# B4E2F9 – cDNA FLJ57038, highly similar to Filamin-A, Homo sapiens

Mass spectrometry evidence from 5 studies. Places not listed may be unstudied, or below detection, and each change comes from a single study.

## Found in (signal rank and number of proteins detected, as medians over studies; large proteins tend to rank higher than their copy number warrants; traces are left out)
- carotid artery	rank 63 of 370 (1 study)
- breast	rank 2300 of 7300 (1 study)
- colon mucosa	rank 1700 of 3100 (2 studies, 1200 to 2200)

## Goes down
- complicated lesion vs atheromatous plaque, in human carotid artery tissue: quantified only in Atheroma (n=5)
- colorectal adenocarcinoma vs matched benign colonic mucosa, in colorectal adenocarcinoma tissue of colorectal cancer patients vs colonic mucosa of colorectal cancer patients: 3.3× (n=15)

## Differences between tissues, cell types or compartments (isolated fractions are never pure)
- blood vessels vs alveoli, in laser-microdissected formalin-fixed paraffin-embedded lung sections from people with idiopathic pulmonary fibrosis: 7.8× higher (n=3)